Title: GRR1, SCF E3 ubiquitin ligase complex F-box protein GRR1, Saccharomyces cerevisiae

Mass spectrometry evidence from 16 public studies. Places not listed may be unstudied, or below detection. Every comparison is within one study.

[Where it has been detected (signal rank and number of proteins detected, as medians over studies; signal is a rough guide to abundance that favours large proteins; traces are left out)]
• cultured cells — rank 2600 of 3900 (12 studies, middle half 1700 to 2700)

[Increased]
• Saccharomyces cerevisiae chemostat cultures at dilution rate 0.2 per hour; nitrogen limitation (C/N 50) vs carbon limitation: 1.3× (n=2)

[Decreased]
• Saccharomyces cerevisiae W303-derived yeast cells; atg13 pho81 double deletion vs wild type, both under nitrogen starvation: quantified only in WT N-starved (n=3)

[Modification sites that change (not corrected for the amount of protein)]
• S199 phosphorylation (P24814): Saccharomyces cerevisiae cells grown in SD medium; heat shock vs exponential growth, both untreated: 2.3× lower (n=3)
• S199 phosphorylation (P24814): Saccharomyces cerevisiae wild-type cells grown in synthetic dextrose complete medium; nitrogen starvation vs exponential growth, wild type: 1.6× lower (n=6)
• S199 phosphorylation (P24814): Saccharomyces cerevisiae BY4741 cells; starvation vs exponential growth: 15× lower (n=2)
• S70 phosphorylation (P24814): Saccharomyces cerevisiae cells grown in synthetic dextrose complete medium; rapamycin for 1 h vs untreated, in npr1 deletion cells: 1.9× higher (n=3)